# Neurospora crassa NCU05120 (DNA-directed RNA polymerase subunit beta)

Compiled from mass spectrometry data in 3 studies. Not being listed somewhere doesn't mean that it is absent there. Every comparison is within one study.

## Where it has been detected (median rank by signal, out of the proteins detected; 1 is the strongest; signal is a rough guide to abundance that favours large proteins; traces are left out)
conidia; #200 of 3600 (1 study)
mycelium; #280 of 3600 (1 study)
cultured cells; #510 of 3200 (2 studies, 420 to 610)